**Serpin domain-containing protein (A0A8D0QA78), Sus scrofa**

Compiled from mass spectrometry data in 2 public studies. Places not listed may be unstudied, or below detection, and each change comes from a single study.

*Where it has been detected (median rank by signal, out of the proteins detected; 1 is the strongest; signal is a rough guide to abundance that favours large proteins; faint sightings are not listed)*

  pituitary gland  #3900 of 6400 (1 study)

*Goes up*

  240 days vs 60 days of age [backfat of Ningxiang barrow pigs]: 1.9× (n=3)
  360 days vs 60 days of age [backfat of Ningxiang barrow pigs]: 1.7× (n=3)